== YGL114W (Putative oligopeptide transporter YGL114W) in Saccharomyces cerevisiae ==

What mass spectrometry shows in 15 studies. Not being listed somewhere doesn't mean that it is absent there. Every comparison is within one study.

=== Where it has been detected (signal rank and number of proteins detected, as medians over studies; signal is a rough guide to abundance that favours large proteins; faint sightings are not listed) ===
• cultured cells	rank 2000 of 3900 (8 studies, middle half 1300 to 2700)

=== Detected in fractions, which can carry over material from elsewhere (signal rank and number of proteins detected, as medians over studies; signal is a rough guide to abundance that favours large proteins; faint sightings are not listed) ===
• cultured cells, vacuolar membrane	rank 270 of 2600 (1 study)
• cultured cells, ER membranes, Elo3 immunoisolation	rank 490 of 2100 (1 study)
• cultured cells, ER membranes, Rtn1 immunoisolation	rank 560 of 2300 (1 study)

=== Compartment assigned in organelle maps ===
• vacuole	yeast cells

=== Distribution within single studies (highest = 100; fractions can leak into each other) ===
• fractions of cultured cells: 6,000 g pellet 100, 12,000 g pellet 39, 3,000 g pellet 32, 1,000 g pellet 24, down to 24,000 g pellet 8

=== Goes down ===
• mitochondria isolated from Saccharomyces cerevisiae YPH499 cells; 37 °C vs 23 °C in wild type: 1.7-fold (n=4)

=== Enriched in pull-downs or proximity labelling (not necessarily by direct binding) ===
• anti-HA pull-downs from Saccharomyces cerevisiae cell lysates; HA-PUB1 WT pull-down vs background control pull-down: 4.8-fold (n=5)
• anti-HA pull-downs from Saccharomyces cerevisiae cell lysates; HA-PUB1 mutant N pull-down vs background control pull-down: 2.4-fold (n=5)
• anti-FLAG pull-downs from lysed mitochondria of Saccharomyces cerevisiae; Phb2-FLAG pull-down vs untagged wild-type control, LDS elution: 3.6-fold (n=3)

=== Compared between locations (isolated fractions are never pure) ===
• Saccharomyces cerevisiae cells expressing Elo3 bait grown in SCD complete medium; Elo3-isolated ER membranes vs whole cell lysate: 9.4-fold higher (n=3)
• Saccharomyces cerevisiae cells expressing Rtn1 bait grown in SCD complete medium; Rtn1-isolated ER membranes vs whole cell lysate: 7.7-fold higher (n=3)

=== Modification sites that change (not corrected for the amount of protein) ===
• S413 phosphorylation (P53134): Saccharomyces cerevisiae wild-type cells grown in synthetic dextrose complete medium; nitrogen starvation vs exponential growth, wild type: 3.1-fold lower (n=6)
• S430 phosphorylation (P53134): Saccharomyces cerevisiae wild-type cells grown in synthetic dextrose complete medium; nitrogen starvation vs exponential growth, wild type: 1.9-fold lower (n=6)
• T417 phosphorylation (P53134): Saccharomyces cerevisiae wild-type cells grown in synthetic dextrose complete medium; nitrogen starvation vs exponential growth, wild type: 1.8-fold lower (n=6)